**LOC_Os03g22880 (Nucleolar protein 56) in Oryza sativa**

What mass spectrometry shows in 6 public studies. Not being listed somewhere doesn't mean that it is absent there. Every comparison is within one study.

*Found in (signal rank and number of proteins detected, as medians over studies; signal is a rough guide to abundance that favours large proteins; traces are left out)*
- shoot (Oryza sativa with Rhizoctonia solani) — #1200 of 4300 (1 study)
- shoot — #1200 of 4300 (1 study)
- cultured cells — #850 of 1900 (1 study)
- anther — #1100 of 2000 (1 study)
- leaf (Oryza sativa with Magnaporthe oryzae) — #1300 of 2300 (1 study)
- leaf — #1800 of 4500 (2 studies, 1700 to 2000)

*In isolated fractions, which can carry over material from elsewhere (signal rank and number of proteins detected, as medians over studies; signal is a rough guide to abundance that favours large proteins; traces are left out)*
- shoot, extracellular vesicles (Oryza sativa with Rhizoctonia solani) — #570 of 3300 (1 study)
- shoot, extracellular vesicles — #680 of 3900 (1 study)

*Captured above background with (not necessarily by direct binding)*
- pull-down from GPX1-overexpressing line vs wild type — pull-downs from native extracts of 2-week-old rice seedlings — 3.6x (n=3)